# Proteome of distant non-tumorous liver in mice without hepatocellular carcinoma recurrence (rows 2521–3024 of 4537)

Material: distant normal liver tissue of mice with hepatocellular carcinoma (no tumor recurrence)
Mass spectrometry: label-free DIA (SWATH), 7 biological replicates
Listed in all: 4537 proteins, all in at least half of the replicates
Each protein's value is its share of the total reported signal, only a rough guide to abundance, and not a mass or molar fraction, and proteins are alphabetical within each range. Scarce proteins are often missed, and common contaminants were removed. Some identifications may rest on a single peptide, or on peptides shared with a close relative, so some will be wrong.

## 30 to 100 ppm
gene	name
Abcb8	Mitochondrial potassium channel ATP-binding subunit
Abi1	Abl interactor 1
Acot7	Cytosolic acyl coenzyme A thioester hydrolase
Adck1	AarF domain-containing protein kinase 1
Afdn	Afadin
Agk	Acylglycerol kinase, mitochondrial
Ago2	Protein argonaute-2
Aip	AH receptor-interacting protein
Akt2	RAC-beta serine/threonine-protein kinase
Ankrd17	Ankyrin repeat domain-containing protein 17
Anp32b	Acidic leucine-rich nuclear phosphoprotein 32 family member B
Ap3s1	AP-3 complex subunit sigma-1
Araf	Serine/threonine-protein kinase A-Raf
Arhgef1	Rho guanine nucleotide exchange factor 1
Armcx2	Armadillo repeat-containing X-linked protein 2
Atg16l1	Autophagy-related protein 16-1
Atp6v1c1	V-type proton ATPase subunit C 1
Atxn2	Ataxin 2
Baiap2l1	BAR/IMD domain-containing adapter protein 2-like 1
Bcs1l	Mitochondrial chaperone BCS1
Bdh2	Dehydrogenase/reductase SDR family member 6
Bzw2	eIF5-mimic protein 1
Capn1	Calpain-1 catalytic subunit
Cbx1	Chromobox protein homolog 1
Ccdc22	Coiled-coil domain-containing protein 22
Ccdc51	Mitochondrial potassium channel
Cdc42bpb	Serine/threonine-protein kinase MRCK beta
Cdc5l	Cell division cycle 5-like protein
Chkb	Choline/ethanolamine kinase
Chmp2b	Charged multivesicular body protein 2b
Chpt1	Cholinephosphotransferase 1
Ciapin1	Anamorsin
Clmn	Calmin
Clpb	Mitochondrial disaggregase
Cnpy3	Protein canopy homolog 3
Colgalt1	Procollagen galactosyltransferase 1
Commd9	COMM domain-containing protein 9
Cops5	COP9 signalosome complex subunit 5
Coq6	Ubiquinone biosynthesis monooxygenase COQ6, mitochondrial
Cox17	Cytochrome c oxidase copper chaperone
Crocc	Rootletin
Csnk1d	Casein kinase I isoform delta
Ctbp1	C-terminal-binding protein 1
Cyfip2	Cytoplasmic FMR1-interacting protein 2
Dap3	Small ribosomal subunit protein mS29
Ddah2	Putative hydrolase DDAH2
Ddx39a	ATP-dependent RNA helicase DDX39A
Dkc1	H/ACA ribonucleoprotein complex subunit DKC1
Dnajb2	DnaJ homolog subfamily B member 2
Dnajc2	DnaJ homolog subfamily C member 2
Dtymk	Thymidylate kinase
Efr3a	Protein EFR3 homolog A
Eif1	Eukaryotic translation initiation factor 1
Eif2b1	Translation initiation factor eIF2B subunit alpha
Elp3	Elongator complex protein 3
Emc10	ER membrane protein complex subunit 10
Emc4	ER membrane protein complex subunit 4
Eml4	Echinoderm microtubule-associated protein-like 4
Enpp1	Ectonucleotide pyrophosphatase/phosphodiesterase family member 1
Enpp3	Ectonucleotide pyrophosphatase/phosphodiesterase family member 3
Eny2	Transcription and mRNA export factor ENY2
Ergic2	Endoplasmic reticulum-Golgi intermediate compartment protein 2
Ergic3	Endoplasmic reticulum-Golgi intermediate compartment protein 3
Erlin1	Erlin-1
Ero1a	ERO1-like protein alpha
Faf1	FAS-associated factor 1
Fam210b	Protein FAM210B, mitochondrial
Fbn1	Fibrillin-1
Fdft1	Squalene synthase
Fermt3	Fermitin family homolog 3
Gadd45gip1	Large ribosomal subunit protein mL64
Gak	Cyclin-G-associated kinase
Gal3st4	Galactose-3-O-sulfotransferase 4
Gfm2	Ribosome-releasing factor 2, mitochondrial
Gnl1	Guanine nucleotide-binding protein-like 1
Gpcpd1	Glycerophosphocholine phosphodiesterase GPCPD1
Gstm5	Glutathione S-transferase Mu 5
Gtf2i	General transcription factor II-I
Hdgfl2	Hepatoma-derived growth factor-related protein 2
Helz2	3'-5' exoribonuclease HELZ2
Hook3	Protein Hook homolog 3
Hspa14	Heat shock 70 kDa protein 14
Ibtk	Inhibitor of Bruton tyrosine kinase
Idnk	Probable gluconokinase
Ifih1	Interferon-induced helicase C domain-containing protein 1
Ifit1	Antiviral innate immune response effector IFIT1
Igfals	Insulin-like growth factor-binding protein complex acid labile subunit
Igkv14-111	Immunoglobulin kappa variable 14-111
Ilf3	Interleukin enhancer-binding factor 3
Inf2	Inverted formin-2
Irga2	Immunity-related GTPase family member a2
Jpt2	Jupiter microtubule associated homolog 2
Kpna1	Importin subunit alpha-5
Kpna4	Importin subunit alpha-3
Lamtor1	Ragulator complex protein LAMTOR1
Lars2	Probable leucine--tRNA ligase, mitochondrial
Lclat1	Lysocardiolipin acyltransferase 1
Lcmt1	Leucine carboxyl methyltransferase 1 (EC 2.1.1.233)
Ldah	Lipid droplet-associated hydrolase
Lifr	Leukemia inhibitory factor receptor
Lrg1	Leucine-rich HEV glycoprotein (Leucine-rich alpha-2-glycoprotein)
Luc7l2	Putative RNA-binding protein Luc7-like 2
Lyve1	Lymphatic vessel endothelial hyaluronic acid receptor 1
Manba	Beta-mannosidase
Mapre3	Microtubule-associated protein RP/EB family member 3
Masp1	Mannan-binding lectin serine protease 1
Mbnl2	Muscleblind-like protein 2
Mindy1	Ubiquitin carboxyl-terminal hydrolase MINDY-1
Mipep	Mitochondrial intermediate peptidase
Mlxipl	Carbohydrate-responsive element-binding protein
Mmab	Corrinoid adenosyltransferase MMAB
Mob1b	MOB kinase activator 1B
Mon1a	Vacuolar fusion protein MON1 homolog A
Mospd2	Motile sperm domain-containing protein 2
Mpi	Mannose-6-phosphate isomerase
Mpp1	55 kDa erythrocyte membrane protein
Mrpl13	Large ribosomal subunit protein uL13m
Mrpl19	Large ribosomal subunit protein bL19m
Mrpl21	Large ribosomal subunit protein bL21m
Mrpl22	Large ribosomal subunit protein uL22m
Mrpl28	Large ribosomal subunit protein bL28m
Mrpl41	Large ribosomal subunit protein mL41
Mrps10	Small ribosomal subunit protein uS10m
Mrps7	Small ribosomal subunit protein uS7m
Mrps9	Small ribosomal subunit protein uS9m
Mrto4	mRNA turnover protein 4 homolog
Mta2	Metastasis-associated protein MTA2
Mtus1	Microtubule-associated tumor suppressor 1 homolog
Myh10	Myosin-10
Myof	Myoferlin
Napg	Gamma-soluble NSF attachment protein
Ndufaf1	Complex I intermediate-associated protein 30, mitochondrial
Ndufaf3	NADH dehydrogenase [ubiquinone] 1 alpha subcomplex assembly factor 3
Nfic	Nuclear factor 1 C-type
Nkx6-3	Homeobox protein Nkx-6.3
Nlrx1	NLR family member X1
Nmnat1	Nicotinamide/nicotinic acid mononucleotide adenylyltransferase 1
Nop10	H/ACA ribonucleoprotein complex subunit 3
Nptn	Neuroplastin
Nsd1	Histone-lysine N-methyltransferase, H3 lysine-36 specific
Nt5e	5'-nucleotidase
Nubp2	Cytosolic Fe-S cluster assembly factor NUBP2
Nubpl	Iron-sulfur cluster transfer protein NUBPL
Numb	Protein numb homolog
Nup54	Nuclear pore complex protein Nup54
Os9	Protein OS-9
Osbp2	Oxysterol-binding protein 2
Oxld1	Oxidoreductase-like domain-containing protein 1
Pacsin3	Protein kinase C and casein kinase II substrate protein 3
Pafah1b1	Platelet-activating factor acetylhydrolase IB subunit beta
Pak5	Serine/threonine-protein kinase PAK 5
Papss1	Bifunctional 3'-phosphoadenosine 5'-phosphosulfate synthase 1
Parp3	Protein mono-ADP-ribosyltransferase PARP3
Pcna	Proliferating cell nuclear antigen
Pdcd10	Programmed cell death protein 10
Pea15	Astrocytic phosphoprotein PEA-15
Pef1	Peflin
Pex11g	Peroxisomal membrane protein 11C
Pex39	Peroxisomal biogenesis factor 39
Pex6	Peroxisomal ATPase PEX6
Pfkm	ATP-dependent 6-phosphofructokinase, muscle type
Pla2g15	Lysosomal phospholipase A and acyltransferase
Plscr1	Phospholipid scramblase 1
Plxnb2	Plexin-B2
Pnn	Pinin
Ppfibp1	Liprin-beta-1
Ppm1g	Protein phosphatase 1G
Ppp1cb	Serine/threonine-protein phosphatase PP1-beta catalytic subunit
Ppp3ca	Protein phosphatase 3 catalytic subunit alpha
Proc	Vitamin K-dependent protein C
Prpf31	U4/U6 small nuclear ribonucleoprotein Prp31
Prpf6	Pre-mRNA-processing factor 6
Psph	Phosphoserine phosphatase
Ptprd	Receptor-type tyrosine-protein phosphatase delta
Qki	KH domain-containing RNA-binding protein QKI
Rab4a	Ras-related protein Rab-4A
Rai14	Ankycorbin
Ralb	Ras-related protein Ral-B
Ranbp2	E3 SUMO-protein ligase RanBP2
Ranbp3	Ran-binding protein 3
Rbbp4	Histone-binding protein RBBP4
Rbm47	RNA-binding protein 47
Rbm8a	RNA-binding protein 8A
Rdh14	Retinol dehydrogenase 14
Reep3	Receptor expression-enhancing protein 3
Rer1	Protein RER1
Rheb	GTP-binding protein Rheb
Rock1	Rho-associated protein kinase 1
Rxra	Retinoic acid receptor RXR-alpha
S100a4	Protein S100-A4
Saa4	Serum amyloid A-4 protein
Sart3	Spliceosome associated factor 3, U4/U6 recycling protein
Scfd2	Sec1 family domain-containing protein 2
Sdsl	Serine dehydratase-like
Sec16b	Protein transport protein Sec16B
Serpina3m	Serine protease inhibitor A3M
Serpinf1	Pigment epithelium-derived factor
Slc25a4	ADP/ATP translocase 1
Slc2a9	Solute carrier family 2, facilitated glucose transporter member 9
Slc39a14	Metal cation symporter ZIP14
Slc39a7	Zinc transporter SLC39A7
Slk	STE20-like serine/threonine-protein kinase
Sltm	SAFB-like transcription modulator
Smarcc2	SWI/SNF complex subunit SMARCC2
Smpd2	Sphingomyelin phosphodiesterase 2
Snrpb2	U2 small nuclear ribonucleoprotein B''
Snrpc	U1 small nuclear ribonucleoprotein C
Sntb2	Beta-2-syntrophin
Snw1	SNW domain-containing protein 1
Sppl2a	Signal peptide peptidase-like 2A
Srp19	Signal recognition particle 19 kDa protein
Srsf9	Serine/arginine-rich splicing factor 9
Ssbp1	Single-stranded DNA-binding protein
Stat3	Signal transducer and activator of transcription 3
Stx17	Syntaxin-17
Stxbp3	Syntaxin-binding protein 3
Thop1	Thimet oligopeptidase
Thyn1	Thymocyte nuclear protein 1
Tln2	Talin-2
Tm9sf3	Transmembrane 9 superfamily member 3
Tmbim6	Bax inhibitor 1
Tmem167a	Protein kish-A
Tmx3	Protein disulfide-isomerase TMX3
Tollip	Toll-interacting protein
Tomm22	Mitochondrial import receptor subunit TOM22 homolog
Tomm34	Mitochondrial import receptor subunit TOM34
Tpr	Nucleoprotein TPR
Trim25	E3 ubiquitin/ISG15 ligase TRIM25
Tsr2	Pre-rRNA-processing protein TSR2 homolog
Tstd3	Thiosulfate sulfurtransferase/rhodanese-like domain-containing protein 3
Uba2	SUMO-activating enzyme subunit 2
Uba3	NEDD8-activating enzyme E1 catalytic subunit
Uba5	Ubiquitin-like modifier-activating enzyme 5
Ubfd1	Ubiquitin domain-containing protein UBFD1
Usp15	Ubiquitin carboxyl-terminal hydrolase 15
Utrn	Utrophin
Vac14	Protein VAC14 homolog
Vamp7	Vesicle-associated membrane protein 7
Vnn1	Pantetheinase
Vps35l	VPS35 endosomal protein-sorting factor-like
Vps36	Vacuolar protein-sorting-associated protein 36
Washc1	WASH complex subunit 1
Washc5	WASH complex subunit 5
Zfyve1	Zinc finger FYVE domain-containing protein 1
Znf706	Zinc finger protein 706

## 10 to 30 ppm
gene	protein_name
3110040N11Rik	Uncharacterized protein
Aamdc	Mth938 domain-containing protein
Aamp	Angio-associated migratory protein
Abca8b	ABC-type organic anion transporter ABCA8B
Abcf3	ATP-binding cassette sub-family F member 3
Abraxas2	BRISC complex subunit Abraxas 2
Acox3	Peroxisomal acyl-coenzyme A oxidase 3
Add1	Alpha-adducin
Add3	Gamma-adducin
Adipoq	Adiponectin
Alg8	Dolichyl pyrophosphate Glc1Man9GlcNAc2 alpha-1,3-glucosyltransferase
Ankfy1	Rabankyrin-5
Apoc3	Apolipoprotein C-III
Arhgap17	Rho GTPase-activating protein 17
Arpin	Arpin
Ascc1	Activating signal cointegrator 1 complex subunit 1
Ascc2	Activating signal cointegrator 1 complex subunit 2
Atg9a	Autophagy-related protein 9A
Babam2	BRISC and BRCA1-A complex member 2
Baiap2	BAR/IMD domain-containing adapter protein 2
Bclaf1	Bcl-2-associated transcription factor 1
Bid	BH3-interacting domain death agonist
Bin1	Myc box-dependent-interacting protein 1
Bnip3	BCL2/adenovirus E1B 19 kDa protein-interacting protein 3
Bst2	Bone marrow stromal antigen 2
Btf3	Transcription factor BTF3
Cars2	Probable cysteine--tRNA ligase, mitochondrial
Cask	Peripheral plasma membrane protein CASK
Cavin1	Caveolae-associated protein 1
Ccdc6	Coiled-coil domain-containing protein 6
Ccdc90b	Coiled-coil domain-containing protein 90B, mitochondrial
Cdh1	Cadherin-1
Ces1b	Carboxylic ester hydrolase (EC 3.1.1.-)
Chac2	Putative glutathione-specific gamma-glutamylcyclotransferase 2
Chmp1b1	Charged multivesicular body protein 1B1
Cideb	Lipid transferase CIDEB
Ckap4	Cytoskeleton-associated protein 4
Clptm1	Putative lipid scramblase CLPTM1
Cnot1	CCR4-NOT transcription complex subunit 1
Cog4	Conserved oligomeric Golgi complex subunit 4
Cog5	Conserved oligomeric Golgi complex subunit 5
Commd7	COMM domain-containing protein 7
Comtd1	Catechol O-methyltransferase domain-containing protein 1
Cops6	COP9 signalosome complex subunit 6
Cops8	COP9 signalosome complex subunit 8
Cpb2	Carboxypeptidase B2
Cpsf3	Cleavage and polyadenylation specificity factor subunit 3
Cr1l	Complement component receptor 1-like protein
Cstf3	Cleavage stimulation factor subunit 3
Cygb	Cytoglobin
Cyp4a12b	Cytochrome P450 4A12B
Cyrib	CYFIP-related Rac1 interactor B
Dcn	Decorin
Dctn3	Dynactin subunit 3
Ddx23	RNA helicase (EC 3.6.4.13)
Ddx46	Probable ATP-dependent RNA helicase DDX46
Dhx29	ATP-dependent RNA helicase DHX29
Dido1	Death-inducer obliterator 1
Dio1	Type I iodothyronine deiodinase
Dis3	Exosome complex exonuclease RRP44
Dis3l2	DIS3-like exonuclease 2
Dmd	Dystrophin
Dnajb1	DnaJ homolog subfamily B member 1
Dpep1	Dipeptidase 1
Dpp9	Dipeptidyl peptidase 9
Dpy30	Protein dpy-30 homolog
Dsg2	Desmoglein-2
Dsp	Desmoplakin
Dusp3	Dual specificity protein phosphatase 3
Dync1li2	Cytoplasmic dynein 1 light intermediate chain 2
Eef1e1	Eukaryotic translation elongation factor 1 epsilon-1
Ehd4	EH domain-containing protein 4
Eif2ak2	Interferon-induced, double-stranded RNA-activated protein kinase
Eif2b5	Translation initiation factor eIF2B subunit epsilon
Eif3m	Eukaryotic translation initiation factor 3 subunit M
Elp1	Elongator complex protein 1
Eng	Endoglin
Ensa	Alpha-endosulfine
Epb42	Protein 4.2
Exoc7	Exocyst complex component 7
Exosc10	Exosome complex component 10
Exosc5	Exosome complex component RRP46
F13a1	Coagulation factor XIII A chain
Fam107b	Protein FAM107B
Fam3c	Protein FAM3C
Farp1	FERM, ARHGEF and pleckstrin domain-containing protein 1
Fbxo6	F-box only protein 6
Fndc3a	Fibronectin type-III domain-containing protein 3A
Foxred1	FAD-dependent oxidoreductase domain-containing protein 1
Fscn1	Fascin
Fyco1	FYVE and coiled-coil domain-containing protein 1
Gatb	Glutamyl-tRNA(Gln) amidotransferase subunit B, mitochondrial
Gbf1	Golgi-specific brefeldin A-resistance guanine nucleotide exchange factor 1
Gbp7	Guanylate-binding protein 7
Gga1	ADP-ribosylation factor-binding protein GGA1
Gigyf2	GRB10-interacting GYF protein 2
Gmds	GDP-mannose 4,6 dehydratase
Golim4	Golgi integral membrane protein 4
Gpaa1	GPI-anchor transamidase component GPAA1
Grsf1	G-rich sequence factor 1
Gtpbp1	GTP-binding protein 1
Hbb-bh1	Hemoglobin subunit beta-H1
Hcfc1	Host cell factor 1
Hdac1	Histone deacetylase 1
Hgs	Hepatocyte growth factor-regulated tyrosine kinase substrate
Hgsnat	Heparan-alpha-glucosaminide N-acetyltransferase
Hmga1	High mobility group protein HMG-I/HMG-Y
IgG1	Kappa light chain variable region
Isyna1	Inositol-3-phosphate synthase 1
Itpr1	Inositol 1,4,5-trisphosphate-gated calcium channel ITPR1
Klc4	Kinesin light chain 4
L3hypdh	Trans-L-3-hydroxyproline dehydratase
Ldlr	Low-density lipoprotein receptor
Lias	Lipoyl synthase, mitochondrial
Lin7c	Protein lin-7 homolog C
Lrrfip1	Leucine-rich repeat flightless-interacting protein 1
Lzic	Protein LZIC
Man2c1	Alpha-mannosidase 2C1
Map1s	Microtubule-associated protein 1S
Map2k4	Dual specificity mitogen-activated protein kinase kinase 4
Mgam	Maltase-glucoamylase
Mlx	Max-like protein X
Mrpl50	Large ribosomal subunit protein mL50
Mrpl55	Large ribosomal subunit protein mL55
Mrps21	Small ribosomal subunit protein bS21m
Mrps33	Small ribosomal subunit protein mS33
Msh4	MutS protein homolog 4
Msr1	Macrophage scavenger receptor types I and II
Mtif2	Translation initiation factor IF-2, mitochondrial
Naa25	N-alpha-acetyltransferase 25, NatB auxiliary subunit
Naalad2	N-acetylated-alpha-linked acidic dipeptidase 2
Nadk	NAD kinase
Nadsyn1	Glutamine-dependent NAD(+) synthetase
Nars2	Asparaginyl-tRNA synthetase
Nbas	Neuroblastoma amplified sequence
Nck1	SH2/SH3 adapter protein Nck1
Nckap1	Nck-associated protein 1
Ndufa1	NADH dehydrogenase [ubiquinone] 1 alpha subcomplex subunit 1
Ndufb7	NADH dehydrogenase [ubiquinone] 1 beta subcomplex subunit 7
Nemf	Ribosome quality control complex subunit NEMF
Nfib	Nuclear factor 1 B-type
Nherf2	Na(+)/H(+) exchange regulatory cofactor NHE-RF2
Niban1	Protein Niban 1
Nop16	Nucleolar protein 16
Npc1	NPC intracellular cholesterol transporter 1
Npc2	NPC intracellular cholesterol transporter 2
Nr3c1	Glucocorticoid receptor
Nup155	Nuclear pore complex protein Nup155
Nup210	Nuclear pore membrane glycoprotein 210
Nxf1	Nuclear RNA export factor 1
Odr4	Protein odr-4 homolog
Ogn	Mimecan
P2rx4	P2X purinoceptor 4
Pafah1b3	Platelet-activating factor acetylhydrolase IB subunit alpha1
Palmd	Palmdelphin
Parl	Presenilin-associated rhomboid-like protein, mitochondrial
Parvb	Beta-parvin
Pck2	Phosphoenolpyruvate carboxykinase [GTP], mitochondrial
Pex10	Peroxisome biogenesis factor 10
Pex3	Peroxisomal biogenesis factor 3
Pgap1	GPI inositol-deacylase
Phactr4	Phosphatase and actin regulator 4
Phldb2	Pleckstrin homology-like domain family B member 2
Pi4ka	Phosphatidylinositol 4-kinase alpha
Pin1	Peptidyl-prolyl cis-trans isomerase NIMA-interacting 1
Pisd	Phosphatidylserine decarboxylase proenzyme, mitochondrial
Pkp2	Plakophilin-2
Plcg2	1-phosphatidylinositol 4,5-bisphosphate phosphodiesterase gamma-2
Poglut1	Protein O-glucosyltransferase 1
Ppip5k2	Inositol hexakisphosphate and diphosphoinositol-pentakisphosphate kinase 2
Ppm1k	Protein phosphatase Mn(2+)-dependent 1K
Ppp2r2a	Serine/threonine-protein phosphatase 2A 55 kDa regulatory subunit B alpha isoform
Prkra	Interferon-inducible double-stranded RNA-dependent protein kinase activator A
Prmt1	Protein arginine N-methyltransferase 1
Psmf1	Proteasome inhibitor PI31 subunit
Pxmp4	Peroxisomal membrane protein 4
Q91Z58	Uncharacterized protein C6orf132 homolog
Qsox1	Sulfhydryl oxidase 1
Rab24	Ras-related protein Rab-24
Rab3gap2	Rab3 GTPase-activating protein non-catalytic subunit
Rab43	Ras-related protein Rab-43
Rbm3	RNA-binding protein 3
Rbpms2	RNA-binding protein with multiple splicing 2
Reep5	Receptor accessory protein 5
Rhot2	Mitochondrial Rho GTPase 2
Rprd1b	Regulation of nuclear pre-mRNA domain-containing protein 1B
Rragd	Ras-related GTP-binding protein D
Rusf1	RUS family member 1
S100a1	S100 calcium binding protein A1
Sars2	Serine--tRNA ligase, mitochondrial
Sdc1	Syndecan-1
Sel1l	Protein sel-1 homolog 1
Selenof	Selenoprotein F
Selenot	Thioredoxin reductase-like selenoprotein T
Septin4	Septin-4
Serpina3n	Serine protease inhibitor A3N
Setd3	Actin-histidine N-methyltransferase
Sf3a2	Splicing factor 3a, subunit 2
Sf3b6	Splicing factor 3B subunit 6
Sh3glb1	Endophilin-B1
Shtn1	Shootin-1
Sil1	Nucleotide exchange factor SIL1
SKI	Uncharacterized protein SKI
Slc25a25	Mitochondrial adenyl nucleotide antiporter SLC25A25
Slc25a51	Mitochondrial nicotinamide adenine dinucleotide transporter SLC25A51
Slc27a4	Long-chain fatty acid transport protein 4
Slc4a4	Electrogenic sodium bicarbonate cotransporter 1
Smarce1	SWI/SNF-related matrix-associated actin-dependent regulator of chromatin subfamily E member 1
Smc3	Structural maintenance of chromosomes protein 3
Snf8	Vacuolar-sorting protein SNF8
Sod3	Extracellular superoxide dismutase [Cu-Zn]
Sorbs3	Vinexin
Spart	Spartin
Spg7	Mitochondrial inner membrane m-AAA protease component paraplegin
Sqle	Squalene monooxygenase
Stab2	Stabilin-2
Stat5b	Signal transducer and activator of transcription 5B
Stk38	Serine/threonine-protein kinase 38
Stx7	Syntaxin-7
Stxbp2	Syntaxin-binding protein 2
Synrg	Synergin gamma
Syvn1	E3 ubiquitin-protein ligase synoviolin
Tap1	Antigen peptide transporter 1
Tap2	Antigen peptide transporter 2
Tbc1d15	TBC1 domain family member 15
Tbc1d17	TBC1 domain family member 17
Tbcel	Tubulin-specific chaperone cofactor E-like protein
Tgoln1	Trans-Golgi network integral membrane protein 1
Thg1l	Probable tRNA(His) guanylyltransferase
Timm22	Mitochondrial import inner membrane translocase subunit Tim22
Timmdc1	Complex I assembly factor TIMMDC1, mitochondrial
Tmem126b	Complex I assembly factor TMEM126B, mitochondrial
Tmem43	Transmembrane protein 43
Tnpo3	Transportin-3
Tpd52	Tumor protein D52
Tppp	Tubulin polymerization-promoting protein
Trappc8	Trafficking protein particle complex 8
Trim56	E3 ubiquitin-protein ligase TRIM56
Trip4	Activating signal cointegrator 1
Tubb1	Tubulin beta-1 chain
Tymp	Thymidine phosphorylase
Uba6	Ubiquitin-like modifier-activating enzyme 6
Ube2j1	Ubiquitin-conjugating enzyme E2 J1
Ube4a	Ubiquitin conjugation factor E4 A
Ulk4	Serine/threonine-protein kinase ULK4
Uros	Uroporphyrinogen-III synthase
Usp47	Ubiquitin carboxyl-terminal hydrolase 47 (EC 3.4.19.12) (Deubiquitinating enzyme 47) (Ubiquitin thioesterase 47) (Ubiquitin-specific-processing protease 47)
Vars2	Valine--tRNA ligase, mitochondrial
Vmp1	Vacuole membrane protein 1
Vps13a	Intermembrane lipid transfer protein VPS13A
Vps26b	Vacuolar protein sorting-associated protein 26B
Washc4	WASH complex subunit 4
Wbp11	WW domain-binding protein 11
Wbp2	WW domain-binding protein 2
Wnk1	Serine/threonine-protein kinase WNK1
Yipf4	Protein YIPF4
Yy1	Transcriptional repressor protein YY1
Zc3h18	Zinc finger CCCH domain-containing protein 18
Zfpl1	Zinc finger protein-like 1